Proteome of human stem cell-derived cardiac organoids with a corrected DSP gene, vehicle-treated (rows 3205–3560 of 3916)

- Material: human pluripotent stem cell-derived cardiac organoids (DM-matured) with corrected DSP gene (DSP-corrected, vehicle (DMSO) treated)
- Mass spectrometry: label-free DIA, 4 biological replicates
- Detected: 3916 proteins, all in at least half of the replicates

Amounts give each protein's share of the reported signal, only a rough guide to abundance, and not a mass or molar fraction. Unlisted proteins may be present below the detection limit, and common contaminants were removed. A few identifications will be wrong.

RAB3GAP2: 23 ppm; CERS2: 23 ppm; GPRIN3: 23 ppm; NUDCD1: 23 ppm; MDP1: 23 ppm; NAA30: 23 ppm; YTHDC1: 23 ppm; EXOSC7: 23 ppm; RPRD2: 23 ppm; NFYC: 23 ppm; TCF25: 23 ppm; ZFP36L1/ZFP36L2: 23 ppm; GCLC: 23 ppm; PTGIS: 23 ppm, seen in 3 of 4; C1orf198: 23 ppm; FERMT1: 23 ppm; PITPNB: 23 ppm; PHLDB2: 23 ppm.
RPL22L1: 23 ppm; SMPD1: 22 ppm; GCHFR: 22 ppm; LIG4: 22 ppm; GOLPH3: 22 ppm; NELFE: 22 ppm; MT-ND4: 22 ppm, seen in 3 of 4; GTF3C1: 22 ppm; NUP160: 22 ppm; UBE2A/UBE2B: 22 ppm; ATP11A: 22 ppm; TOR1AIP2: 22 ppm; RRM2: 22 ppm; RAPH1: 22 ppm; CHMP1A: 22 ppm; GPC6: 22 ppm; PNPLA4: 22 ppm; MRPS15: 22 ppm.
VPS4B: 22 ppm; PDE12: 22 ppm; BCAT1: 22 ppm, seen in 3 of 4; CHPF: 22 ppm; TCAF1: 22 ppm; SAMD4A: 22 ppm; POLR2H: 22 ppm; COG6: 22 ppm; PRP4K: 22 ppm; OSBPL9: 22 ppm; DPY19L1: 22 ppm, seen in 3 of 4; CLPTM1: 22 ppm, seen in 3 of 4; HINT3: 22 ppm; MICAL3: 22 ppm; FHIT: 22 ppm; TRAPPC4: 22 ppm; ASF1A: 22 ppm; POLG2: 22 ppm.
SUN2: 22 ppm; TUBGCP3: 22 ppm; CHMP6: 22 ppm; CMTR1: 22 ppm; PHLDB1: 22 ppm; PTDSS2: 22 ppm; KCMF1: 22 ppm; ARPC1B: 22 ppm; HEXIM1: 22 ppm; VPS53: 22 ppm; RTF1: 22 ppm; BRIX1: 22 ppm; NRM: 22 ppm; ERCC4: 22 ppm; MPP2/PALS2: 21 ppm; MKRN2: 21 ppm; INS/INS-IGF2: 21 ppm; NAPG: 21 ppm.
THOC5: 21 ppm; MGAT2: 21 ppm; DIS3L2: 21 ppm; YIF1B: 21 ppm, seen in 3 of 4; STAG2/STAG1: 21 ppm; NCS1: 21 ppm; CTCF: 21 ppm; CHMP3: 21 ppm; HMGN5: 21 ppm; STAU2: 21 ppm; ST3GAL1: 21 ppm; CTBP2: 21 ppm; DNAJC2: 21 ppm; ARL2BP: 21 ppm; PRKAG1: 21 ppm; INTS13: 21 ppm; AS3MT: 21 ppm; MINPP1: 21 ppm.
ME1: 21 ppm; RAP2B: 21 ppm; FBXW8: 21 ppm; POFUT2: 21 ppm; SHOC2: 21 ppm; GUF1: 21 ppm; ADPGK: 21 ppm, seen in 3 of 4; B4GALNT3: 21 ppm; BABAM1: 21 ppm; PTK2: 21 ppm; SURF1: 21 ppm, seen in 3 of 4; AP1S1/AP1S2: 21 ppm; CAVIN4: 21 ppm, seen in 3 of 4; SDF2L1: 21 ppm; RBMXL1: 21 ppm; NDRG4: 21 ppm; RBM22: 21 ppm; CEP170: 21 ppm.
LDB1: 21 ppm; SUMF2: 21 ppm; SPEG: 20 ppm; MRPL52: 20 ppm; PRKG2: 20 ppm; VPS13A: 20 ppm; TRIM26: 20 ppm; GSK3A: 20 ppm; GOLGA2: 20 ppm; MBD1: 20 ppm; MT-ATP8: 20 ppm, seen in 2 of 4; CDK1: 20 ppm; WDR82: 20 ppm; BRMS1L: 20 ppm; WRNIP1: 20 ppm; RTL8A/RTL8B: 20 ppm; RRP12: 20 ppm; TRIO: 20 ppm.
SELENOT: 20 ppm; MAD2L1: 20 ppm; BCKDK: 20 ppm; ARID1B: 20 ppm; GOLGB1: 20 ppm; RABEP1: 20 ppm; LPCAT3: 20 ppm, seen in 3 of 4; STX5: 20 ppm; MLLT11: 20 ppm; SEC63: 20 ppm; PDLIM4: 20 ppm; MTHFR: 20 ppm; THOC6: 20 ppm; GNA13: 20 ppm; EMC10: 20 ppm; KIDINS220: 20 ppm; CLPTM1L: 20 ppm; PITHD1: 20 ppm.
NPM3: 20 ppm; ARHGAP35: 20 ppm; FBXO30: 20 ppm; PWP1: 20 ppm; D2HGDH: 20 ppm; GABPA: 20 ppm; GUSB: 20 ppm; VPS11: 20 ppm; ROBO2: 20 ppm; MEAK7: 20 ppm; CGNL1: 20 ppm; ARFGEF2: 20 ppm, seen in 3 of 4; FTSJ3: 20 ppm; MTUS2: 20 ppm; YY2/YY1: 20 ppm; DENND10P1/DENND10: 20 ppm; TLCD4: 20 ppm, seen in 3 of 4; RAF1: 20 ppm.
RAB34: 20 ppm; PELO: 20 ppm; HSPBP1: 20 ppm; CD47: 20 ppm; ABCF3: 20 ppm; POLR1C: 19 ppm; RAB3GAP1: 19 ppm; DCTD: 19 ppm; GIGYF2: 19 ppm; POLR2E: 19 ppm; PLAT: 19 ppm; PPP1R21: 19 ppm; VPS51: 19 ppm, seen in 3 of 4; UNC45A: 19 ppm; SLC27A3: 19 ppm; ARMC8: 19 ppm; OAT: 19 ppm; PRPSAP1: 19 ppm.
CNOT7: 19 ppm; VPS28: 19 ppm; NBEA: 19 ppm; LRRC10: 19 ppm; SDCBP: 19 ppm; GIT1/GIT2: 19 ppm; NENF: 19 ppm; DNMT1: 19 ppm; ADAMTSL4: 19 ppm; SCFD2: 19 ppm; SIPA1L2: 19 ppm; DUSP12: 19 ppm; VTI1B: 19 ppm; TRAPPC2L: 19 ppm; NOL3: 19 ppm; MRI1: 19 ppm; GPR89B/GPR89A: 19 ppm; RNF2: 19 ppm.
CDK5: 19 ppm; HABP4: 19 ppm; METTL3: 19 ppm; ATP6AP1: 19 ppm; FNTB: 19 ppm; KIFBP: 19 ppm; NBAS: 19 ppm; FBXL18: 19 ppm; PARD6G/PARD6A/PARD6B: 19 ppm; UBQLN4: 19 ppm; BTAF1: 19 ppm, seen in 3 of 4; PDCD11: 19 ppm; ELAC2: 19 ppm; IMP3: 19 ppm; POU2F1: 19 ppm; RABL3: 19 ppm; ZNG1B/ZNG1E/ZNG1A/…: 19 ppm; EI24: 18 ppm.
SRP19: 18 ppm; DOCK7: 18 ppm; PNPLA6: 18 ppm; EPN1: 18 ppm; MYO1E: 18 ppm, seen in 3 of 4; PNP: 18 ppm; DIPK2A: 18 ppm; PIN4: 18 ppm; UBL4A: 18 ppm; COG5: 18 ppm; COMMD9: 18 ppm; GATM: 18 ppm; DCAF8: 18 ppm; SMG9: 18 ppm; ECHDC3: 18 ppm; CYTH1/CYTH2: 18 ppm; MIA2: 18 ppm, seen in 3 of 4; VPS8: 18 ppm.
RPAP3: 18 ppm; METTL15: 18 ppm, seen in 3 of 4; PRKCA: 18 ppm; NECAP2: 18 ppm, seen in 3 of 4; TBL2: 18 ppm, seen in 3 of 4; ZCCHC8: 18 ppm, seen in 3 of 4; THNSL1: 18 ppm; SQSTM1: 18 ppm; ENDOD1: 18 ppm; IPO4: 18 ppm; LACTB2: 18 ppm; PHKB: 18 ppm; RNF114: 18 ppm; MAPK8IP3: 18 ppm; BRD4: 18 ppm; CLEC3B: 18 ppm; GJA1: 18 ppm, seen in 3 of 4; ERGIC3: 18 ppm, seen in 3 of 4.
AKR1C3/AKR1C1/AKR1C2: 18 ppm; MBD3: 18 ppm; TARS3: 18 ppm; UBE3C: 18 ppm; CNOT3: 17 ppm; SHC1: 17 ppm, seen in 3 of 4; DCLK2: 17 ppm; TCEAL3/TCEAL5: 17 ppm; ARIH1: 17 ppm, seen in 3 of 4; CPSF3: 17 ppm; MAP1A: 17 ppm; MID1: 17 ppm; TMEM214: 17 ppm; NRAP: 17 ppm; PIP5K1A/PIP5K1C/PIPSL: 17 ppm, seen in 2 of 4; SIRT2: 17 ppm; ATG4B: 17 ppm; ZC3HAV1L: 17 ppm.
ATRX: 17 ppm; GOLGA4: 17 ppm, seen in 3 of 4; MOCS3: 17 ppm, seen in 3 of 4; ACAD11: 17 ppm, seen in 3 of 4; FNBP1: 17 ppm; CPS1: 17 ppm; SEC24A: 17 ppm, seen in 3 of 4; ZC3H15: 17 ppm; TP53RK: 17 ppm; IVNS1ABP: 17 ppm; TKFC: 17 ppm; COMMD4: 17 ppm; DCUN1D4/DCUN1D5: 17 ppm; MOCS2: 17 ppm, seen in 3 of 4; WDR26: 17 ppm; FAM120B: 17 ppm, seen in 3 of 4; NACC1: 17 ppm; C12orf57: 17 ppm.
VPS18: 17 ppm; ARAF: 17 ppm, seen in 3 of 4; PRKG1: 17 ppm; AAAS: 17 ppm; COL8A1: 17 ppm; NUDT19: 17 ppm; RABGGTA: 17 ppm; CD44: 17 ppm; CCDC6: 17 ppm; NUP188: 17 ppm; IGF1R: 17 ppm; MAP2K3: 17 ppm; ALG11: 16 ppm; RILPL1: 16 ppm; PRPF38B: 16 ppm; RELCH: 16 ppm; LIPT2: 16 ppm, seen in 3 of 4; STXBP1: 16 ppm.
RBM26: 16 ppm; GOLGA7: 16 ppm; ITGA2: 16 ppm, seen in 2 of 4; GGA1: 16 ppm; LRRFIP2: 16 ppm; NDEL1: 16 ppm; GTF2H1: 16 ppm; RRAS2: 16 ppm; RPIA: 16 ppm, seen in 3 of 4; STX8: 16 ppm; WASHC4: 16 ppm; PTDSS1: 16 ppm, seen in 3 of 4; RFC3: 16 ppm; TMA7/TMA7B: 16 ppm, seen in 2 of 4; PAM16: 16 ppm; CYP27A1: 16 ppm, seen in 3 of 4; LGI2: 16 ppm, seen in 3 of 4; RFC5: 16 ppm, seen in 3 of 4.
TACC2: 16 ppm; AHCYL1/AHCYL2: 16 ppm; STAT5A/STAT5B: 16 ppm; VPS33A: 16 ppm, seen in 3 of 4; SLC1A5: 16 ppm; SETD3: 16 ppm; THTPA: 16 ppm; EPN2: 16 ppm; MVD: 16 ppm; HEATR1: 16 ppm, seen in 3 of 4; ERBIN: 16 ppm, seen in 3 of 4; SNTB2: 16 ppm; SNX4: 16 ppm; PDSS2: 15 ppm; MICAL2: 15 ppm; MRPL20: 15 ppm; TOMM40L: 15 ppm, seen in 3 of 4; MAOA: 15 ppm.
ERLIN1: 15 ppm, seen in 3 of 4; TRPT1: 15 ppm; ATG5: 15 ppm; OTUD6B: 15 ppm; CAMK2G: 15 ppm; MRPS18C: 15 ppm; ARHGEF12: 15 ppm; ITGA6: 15 ppm, seen in 3 of 4; DPH5: 15 ppm; NDUFAF6: 15 ppm; NHERF1: 15 ppm, seen in 3 of 4; ADCK1: 15 ppm, seen in 3 of 4; PCDHB9: 15 ppm; SDSL: 15 ppm.